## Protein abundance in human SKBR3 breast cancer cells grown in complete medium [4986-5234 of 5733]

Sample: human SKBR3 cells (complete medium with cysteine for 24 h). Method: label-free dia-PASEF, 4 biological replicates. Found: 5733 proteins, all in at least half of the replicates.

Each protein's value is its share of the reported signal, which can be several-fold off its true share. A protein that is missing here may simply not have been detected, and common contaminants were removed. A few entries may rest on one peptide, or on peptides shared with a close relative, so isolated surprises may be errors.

  S100PBP S100P-binding protein; 8 ppm
  TMEM106B Transmembrane protein 106B; 8 ppm, detected in 3 of 4
  DDX11L8/DDX11 Putative ATP-dependent DNA helicase DDX11-like protein 8; 8 ppm, detected in 3 of 4
  ETV6 Transcription factor ETV6; 8 ppm
  SDCBP Syntenin-1; 8 ppm
  KDM3A Lysine-specific demethylase 3A; 8 ppm
  USP17L15/USP17L13/USP17L1/… Ubiquitin carboxyl-terminal hydrolase 17-like protein 15; 8 ppm, detected in 3 of 4
  THUMPD3 tRNA (guanine(6)-N(2))-methyltransferase THUMP3; 8 ppm
  C19orf47 Uncharacterized protein C19orf47; 8 ppm
  UFSP2 Ufm1-specific protease 2; 7.9 ppm
  DHTKD1 2-oxoadipate dehydrogenase complex component E1; 7.9 ppm
  MFSD6 Major facilitator superfamily domain-containing protein 6; 7.9 ppm
  RDH14 Retinol dehydrogenase 14; 7.9 ppm
  VCF1 Protein VCF1; 7.9 ppm
  REPS2 RalBP1-associated Eps domain-containing protein 2; 7.9 ppm
  RGL2 Ral guanine nucleotide dissociation stimulator-like 2; 7.9 ppm
  PCMTD1 Protein-L-isoaspartate O-methyltransferase domain-containing protein 1; 7.9 ppm, detected in 3 of 4
  THAP12 52 kDa repressor of the inhibitor of the protein kinase; 7.9 ppm
  PPTC7 Protein phosphatase PTC7 homolog; 7.9 ppm
  WWP1 NEDD4-like E3 ubiquitin-protein ligase WWP1; 7.9 ppm
  TFCP2 Alpha-globin transcription factor CP2; 7.8 ppm
  THBS1 Thrombospondin-1; 7.8 ppm
  NADK NAD kinase; 7.8 ppm
  LHPP Phospholysine phosphohistidine inorganic pyrophosphate phosphatase; 7.8 ppm
  MTOR Serine/threonine-protein kinase mTOR; 7.8 ppm
  SELENOH Selenoprotein H; 7.8 ppm
  NSD1 Histone-lysine N-methyltransferase, H3 lysine-36 specific; 7.8 ppm
  MAB21L4 Protein mab-21-like 4; 7.8 ppm
  EPC2 Enhancer of polycomb homolog 2; 7.8 ppm
  MIF4GD MIF4G domain-containing protein; 7.8 ppm
  GTF2E1 General transcription factor IIE subunit 1; 7.8 ppm
  AP1M1 AP-1 complex subunit mu-1; 7.8 ppm
  GSTM4 Glutathione S-transferase Mu 4; 7.8 ppm
  ASXL2 Putative Polycomb group protein ASXL2; 7.8 ppm
  MFSD1 Lysosomal dipeptide transporter MFSD1; 7.8 ppm
  TSEN34 tRNA-splicing endonuclease subunit Sen34; 7.8 ppm
  SMPDL3A Cyclic GMP-AMP phosphodiesterase SMPDL3A; 7.7 ppm
  SQOR Sulfide:quinone oxidoreductase, mitochondrial; 7.7 ppm
  OSER1 Oxidative stress-responsive serine-rich protein 1; 7.7 ppm, detected in 3 of 4
  METTL5 rRNA N(6)-adenosine-methyltransferase METTL5; 7.7 ppm, detected in 3 of 4
  DLX3 Homeobox protein DLX-3; 7.7 ppm
  GON4L GON-4-like protein; 7.7 ppm
  ZNF362 Zinc finger protein 362; 7.7 ppm
  C6orf47 Uncharacterized protein C6orf47; 7.7 ppm
  WARS2 Tryptophan--tRNA ligase, mitochondrial; 7.7 ppm, detected in 2 of 4
  ELP2 Elongator complex protein 2; 7.7 ppm, detected in 3 of 4
  MYO1D Unconventional myosin-Id; 7.7 ppm
  CRYBG3 Very large A-kinase anchor protein; 7.7 ppm
  ING4 Inhibitor of growth protein 4; 7.7 ppm
  KMT2B Histone-lysine N-methyltransferase 2B; 7.7 ppm
  PHC1 Polyhomeotic-like protein 1; 7.6 ppm, detected in 3 of 4
  MPST 3-mercaptopyruvate sulfurtransferase; 7.6 ppm
  UBTD2/UBTD1 Ubiquitin domain-containing protein 2; 7.6 ppm
  TAF8 Transcription initiation factor TFIID subunit 8; 7.6 ppm
  CEP250 Centrosome-associated protein CEP250; 7.6 ppm
  ZNF740 Zinc finger protein 740; 7.6 ppm
  NPAT Protein NPAT; 7.6 ppm
  RPP30 Ribonuclease P protein subunit p30; 7.6 ppm
  RASAL2 Ras GTPase-activating protein nGAP; 7.6 ppm
  L2HGDH L-2-hydroxyglutarate dehydrogenase, mitochondrial; 7.6 ppm
  NCDN Neurochondrin; 7.6 ppm
  COMTD1 Catechol O-methyltransferase domain-containing protein 1; 7.6 ppm
  CENPU Centromere protein U; 7.5 ppm
  MEX3D RNA-binding protein MEX3D; 7.5 ppm, detected in 3 of 4
  CEPT1 Choline/ethanolaminephosphotransferase 1; 7.5 ppm
  TRIM32 E3 ubiquitin-protein ligase TRIM32; 7.5 ppm, detected in 3 of 4
  VSTM2L V-set and transmembrane domain-containing protein 2-like protein; 7.5 ppm
  AP2A2 AP-2 complex subunit alpha-2; 7.5 ppm
  MTFR2 Mitochondrial fission regulator 2; 7.4 ppm, detected in 3 of 4
  ARHGAP8 Rho GTPase-activating protein 8; 7.4 ppm
  LDAH Lipid droplet-associated hydrolase; 7.4 ppm
  COA1 Cytochrome c oxidase assembly factor 1 homolog; 7.4 ppm
  ZNF592 Zinc finger protein 592; 7.4 ppm, detected in 2 of 4
  EXOC2 Exocyst complex component 2; 7.4 ppm
  NDEL1 Nuclear distribution protein nudE-like 1; 7.4 ppm, detected in 2 of 4
  FAM89B Leucine repeat adapter protein 25; 7.4 ppm
  BCAS4 Breast carcinoma-amplified sequence 4; 7.4 ppm
  CCDC106 Coiled-coil domain-containing protein 106; 7.4 ppm
  TTI2 TELO2-interacting protein 2; 7.4 ppm
  WWC3 Protein WWC3; 7.4 ppm
  SLC30A6 Zinc transporter 6; 7.3 ppm
  COMMD2 COMM domain-containing protein 2; 7.3 ppm
  UBE2E1 Ubiquitin-conjugating enzyme E2 E1; 7.3 ppm, detected in 3 of 4
  AGGF1 Angiogenic factor with G patch and FHA domains 1; 7.3 ppm
  TMEM134 Transmembrane protein 134; 7.3 ppm
  JMJD6 Bifunctional arginine demethylase and lysyl-hydroxylase JMJD6; 7.3 ppm
  TNS4 Tensin-4; 7.3 ppm
  ACTR5 Actin-related protein 5; 7.3 ppm
  STIM2 Stromal interaction molecule 2; 7.3 ppm
  PDE8B High affinity cAMP-specific and IBMX-insensitive 3',5'-cyclic phosphodiesterase 8B; 7.3 ppm
  RPP38 Ribonuclease P protein subunit p38; 7.3 ppm
  MTUS1 Microtubule-associated tumor suppressor 1; 7.3 ppm
  SETD1A Histone-lysine N-methyltransferase SETD1A; 7.3 ppm, detected in 3 of 4
  AK3 GTP:AMP phosphotransferase AK3, mitochondrial; 7.2 ppm
  PROSER3 Proline and serine-rich protein 3; 7.2 ppm
  AUH Methylglutaconyl-CoA hydratase, mitochondrial; 7.2 ppm
  YY1AP1 YY1-associated protein 1; 7.2 ppm
  ZBTB2 Zinc finger and BTB domain-containing protein 2; 7.2 ppm, detected in 3 of 4
  LYPLAL1 Lysophospholipase-like protein 1; 7.2 ppm
  POM121 Nuclear envelope pore membrane protein POM 121; 7.2 ppm
  UNG Uracil-DNA glycosylase; 7.2 ppm
  ESCO1 N-acetyltransferase ESCO1; 7.2 ppm, detected in 3 of 4
  CWF19L1 CWF19-like protein 1; 7.1 ppm
  CYREN Cell cycle regulator of non-homologous end joining; 7.1 ppm, detected in 3 of 4
  GAN Gigaxonin; 7.1 ppm
  WDR3 WD repeat-containing protein 3; 7.1 ppm
  ZBTB9 Zinc finger and BTB domain-containing protein 9; 7.1 ppm, detected in 3 of 4
  NSMCE3 Non-structural maintenance of chromosomes element 3 homolog; 7.1 ppm
  CTRB2 Chymotrypsinogen B2; 7.1 ppm, detected in 3 of 4
  SMAP1 Stromal membrane-associated protein 1; 7.1 ppm
  GGT7 Glutathione hydrolase 7; 7.1 ppm, detected in 3 of 4
  IRF3 Interferon regulatory factor 3; 7.1 ppm
  FAM241A Uncharacterized protein FAM241A; 7.1 ppm
  NIF3L1 NIF3-like protein 1; 7.1 ppm, detected in 3 of 4
  SECISBP2 Selenocysteine insertion sequence-binding protein 2; 7.1 ppm, detected in 3 of 4
  ATG2B Autophagy-related protein 2 homolog B; 7.1 ppm
  MFAP3 Microfibril-associated glycoprotein 3; 7 ppm
  EPHB4 Ephrin type-B receptor 4; 7 ppm
  MEF2A Myocyte-specific enhancer factor 2A; 7 ppm
  ASPM Abnormal spindle-like microcephaly-associated protein; 7 ppm
  SH3BP5L SH3 domain-binding protein 5-like; 7 ppm
  CYB561D2 Transmembrane reductase CYB561D2; 7 ppm, detected in 2 of 4
  AQR RNA helicase aquarius; 7 ppm, detected in 3 of 4
  PLPP6 Polyisoprenoid diphosphate/phosphate phosphohydrolase PLPP6; 7 ppm, detected in 3 of 4
  MEN1 Menin; 7 ppm
  ATL2 Atlastin-2; 6.9 ppm
  INO80 Chromatin-remodeling ATPase INO80; 6.9 ppm, detected in 3 of 4
  SGTB Small glutamine-rich tetratricopeptide repeat-containing protein beta; 6.9 ppm
  FOXO1 Forkhead box protein O1; 6.9 ppm
  XBP1 X-box-binding protein 1; 6.9 ppm
  NSD2 Histone-lysine N-methyltransferase NSD2; 6.9 ppm
  DUSP4 Dual specificity protein phosphatase 4; 6.9 ppm, detected in 3 of 4
  KLF16 Krueppel-like factor 16; 6.9 ppm
  EXOC5 Exocyst complex component 5; 6.9 ppm
  IMP3 U3 small nucleolar ribonucleoprotein protein IMP3; 6.8 ppm
  SKIC3 Superkiller complex protein 3; 6.8 ppm
  EMC4 ER membrane protein complex subunit 4; 6.8 ppm
  CNOT10 CCR4-NOT transcription complex subunit 10; 6.8 ppm
  ZNF646 Zinc finger protein 646; 6.8 ppm
  NOP9 Nucleolar protein 9; 6.7 ppm
  LARP1B La-related protein 1B; 6.7 ppm, detected in 3 of 4
  CTBS Di-N-acetylchitobiase; 6.7 ppm
  PPIC Peptidyl-prolyl cis-trans isomerase C; 6.7 ppm
  CLPTM1L Lipid scramblase CLPTM1L; 6.7 ppm, detected in 3 of 4
  EPHX2 Bifunctional epoxide hydrolase 2; 6.7 ppm
  PIK3R4 Phosphoinositide 3-kinase regulatory subunit 4; 6.7 ppm, detected in 3 of 4
  MTX3 Metaxin-3; 6.7 ppm, detected in 2 of 4
  SDHAF3 Succinate dehydrogenase assembly factor 3, mitochondrial; 6.7 ppm, detected in 3 of 4
  INPP5A Inositol polyphosphate-5-phosphatase A; 6.7 ppm, detected in 2 of 4
  BCAR3 Breast cancer anti-estrogen resistance protein 3; 6.7 ppm
  RRAGC Ras-related GTP-binding protein C; 6.7 ppm
  CACTIN Splicing factor Cactin; 6.7 ppm
  POLRMT DNA-directed RNA polymerase, mitochondrial; 6.7 ppm
  ME2 NAD-dependent malic enzyme, mitochondrial; 6.6 ppm
  VPS13D Intermembrane lipid transfer protein VPS13D; 6.6 ppm
  LACTB Serine beta-lactamase-like protein LACTB, mitochondrial; 6.6 ppm
  NDUFAF1 Complex I intermediate-associated protein 30, mitochondrial; 6.6 ppm
  MGST3 Glutathione S-transferase 3, mitochondrial; 6.6 ppm
  C1GALT1C1 C1GALT1-specific chaperone 1; 6.6 ppm, detected in 2 of 4
  MGLL Monoglyceride lipase; 6.6 ppm
  CSRNP1 Cysteine/serine-rich nuclear protein 1; 6.6 ppm, detected in 3 of 4
  AMDHD2 N-acetylglucosamine-6-phosphate deacetylase; 6.6 ppm
  PLPP3 Phospholipid phosphatase 3; 6.6 ppm
  ST14 Suppressor of tumorigenicity 14 protein; 6.6 ppm, detected in 3 of 4
  THOC6 THO complex subunit 6; 6.6 ppm
  ERAP1 Endoplasmic reticulum aminopeptidase 1; 6.6 ppm, detected in 3 of 4
  EXOC1 Exocyst complex component 1; 6.6 ppm
  ELF4 ETS-related transcription factor Elf-4; 6.6 ppm
  RFC5 Replication factor C subunit 5; 6.6 ppm, detected in 3 of 4
  LCMT1 Leucine carboxyl methyltransferase 1; 6.6 ppm, detected in 2 of 4
  BCL3 B-cell lymphoma 3 protein; 6.6 ppm
  SNTB1 Beta-1-syntrophin; 6.6 ppm
  TFF1 Trefoil factor 1; 6.6 ppm
  DSCC1 Sister chromatid cohesion protein DCC1; 6.6 ppm
  RNASEH2A Ribonuclease H2 subunit A; 6.5 ppm
  TIMM22 Mitochondrial import inner membrane translocase subunit Tim22; 6.5 ppm
  C3orf38 Uncharacterized protein C3orf38; 6.5 ppm, detected in 3 of 4
  SPOUT1 28S rRNA (uridine-N(3))-methyltransferase; 6.5 ppm
  USP13 Ubiquitin carboxyl-terminal hydrolase 13; 6.5 ppm
  VAMP4 Vesicle-associated membrane protein 4; 6.5 ppm, detected in 3 of 4
  CCNA2 Cyclin-A2; 6.5 ppm
  MOV10 Helicase MOV-10; 6.5 ppm, detected in 3 of 4
  SEZ6L2 Seizure 6-like protein 2; 6.5 ppm, detected in 3 of 4
  CNOT8 CCR4-NOT transcription complex subunit 8; 6.5 ppm
  CDK4 Cyclin-dependent kinase 4; 6.5 ppm
  PSTPIP2 Proline-serine-threonine phosphatase-interacting protein 2; 6.5 ppm
  CPE Carboxypeptidase E; 6.5 ppm
  MTCH1 Mitochondrial carrier homolog 1; 6.5 ppm
  NAV2 Neuron navigator 2; 6.5 ppm
  TMCO3 Transmembrane and coiled-coil domain-containing protein 3; 6.5 ppm
  ZNF524 Zinc finger protein 524; 6.4 ppm
  TMTC3 Protein O-mannosyl-transferase TMTC3; 6.4 ppm
  XPO4 Exportin-4; 6.4 ppm
  GDAP2 Ganglioside-induced differentiation-associated protein 2; 6.4 ppm, detected in 3 of 4
  UCKL1 Uridine-cytidine kinase-like 1; 6.4 ppm
  SLC6A8 Sodium- and chloride-dependent creatine transporter 1; 6.4 ppm, detected in 3 of 4
  GPSM2 G-protein-signaling modulator 2; 6.4 ppm
  MRPL18 Large ribosomal subunit protein uL18m; 6.4 ppm
  MKNK2 MAP kinase-interacting serine/threonine-protein kinase 2; 6.4 ppm, detected in 3 of 4
  GZF1 GDNF-inducible zinc finger protein 1; 6.3 ppm
  MAP2K7 Dual specificity mitogen-activated protein kinase kinase 7; 6.3 ppm
  ISG20 Interferon-stimulated gene 20 kDa protein; 6.3 ppm, detected in 3 of 4
  ISOC2 Isochorismatase domain-containing protein 2; 6.3 ppm
  CYTH1 Cytohesin-1; 6.3 ppm, detected in 3 of 4
  CTDSP1 Carboxy-terminal domain RNA polymerase II polypeptide A small phosphatase 1; 6.3 ppm, detected in 2 of 4
  NFATC2 Nuclear factor of activated T-cells, cytoplasmic 2; 6.3 ppm
  SCNM1 Sodium channel modifier 1; 6.2 ppm
  DIMT1 Dimethyladenosine transferase; 6.2 ppm, detected in 3 of 4
  CPM Carboxypeptidase M; 6.2 ppm, detected in 3 of 4
  CXorf38 Uncharacterized protein CXorf38; 6.2 ppm, detected in 3 of 4
  RPP25L Ribonuclease P protein subunit p25-like protein; 6.2 ppm
  MED26 Mediator of RNA polymerase II transcription subunit 26; 6.2 ppm
  CHCHD7 Coiled-coil-helix-coiled-coil-helix domain-containing protein 7; 6.2 ppm
  LPIN1 Phosphatidate phosphatase LPIN1; 6.2 ppm
  AJM1 Apical junction component 1 homolog; 6.2 ppm
  JMY Junction-mediating and -regulatory protein; 6.2 ppm
  RDH10 Retinol dehydrogenase 10; 6.1 ppm
  SOCS6 Suppressor of cytokine signaling 6; 6.1 ppm
  SGF29 SAGA-associated factor 29; 6.1 ppm
  TASP1 Threonine aspartase 1; 6.1 ppm
  C2orf76 UPF0538 protein C2orf76; 6.1 ppm
  DOCK1 Dedicator of cytokinesis protein 1; 6.1 ppm, detected in 3 of 4
  PWP2 Periodic tryptophan protein 2 homolog; 6.1 ppm
  ARMC9 LisH domain-containing protein ARMC9; 6.1 ppm
  RASA1 Ras GTPase-activating protein 1; 6.1 ppm, detected in 3 of 4
  GABPB1 GA-binding protein subunit beta-1; 6.1 ppm
  FMN1 Formin-1; 6.1 ppm
  ARRB2 Beta-arrestin-2; 6.1 ppm
  FAM120B Constitutive coactivator of peroxisome proliferator-activated receptor gamma; 6.1 ppm
  EMC10 ER membrane protein complex subunit 10; 6.1 ppm, detected in 2 of 4
  CFAP36 Cilia- and flagella-associated protein 36; 6 ppm
  MARF1 Meiosis regulator and mRNA stability factor 1; 6 ppm, detected in 3 of 4
  MAGI1 Membrane-associated guanylate kinase, WW and PDZ domain-containing protein 1; 6 ppm
  PPP1R35 Protein phosphatase 1 regulatory subunit 35; 6 ppm
  CALCOCO2 Calcium-binding and coiled-coil domain-containing protein 2; 6 ppm
  PAK1IP1 p21-activated protein kinase-interacting protein 1; 6 ppm
  SIRT2 NAD-dependent protein deacetylase sirtuin-2; 6 ppm
  MAML1 Mastermind-like protein 1; 6 ppm
  RNF146 E3 ubiquitin-protein ligase RNF146; 6 ppm, detected in 2 of 4
  IFRD2 Interferon-related developmental regulator 2; 6 ppm
  OSBPL5 Oxysterol-binding protein-related protein 5; 6 ppm, detected in 3 of 4
  GLDC Glycine dehydrogenase (decarboxylating), mitochondrial; 5.9 ppm
  EXOSC5 Exosome complex component RRP46; 5.9 ppm
  ANKRD27 Ankyrin repeat domain-containing protein 27; 5.9 ppm
  TMBIM6 Bax inhibitor 1; 5.9 ppm, detected in 3 of 4
  PDZD2 PDZ domain-containing protein 2; 5.9 ppm, detected in 3 of 4
  DHX34 Probable ATP-dependent RNA helicase DHX34; 5.9 ppm
  FECH Ferrochelatase, mitochondrial; 5.9 ppm
  NUP188 Nucleoporin NUP188; 5.9 ppm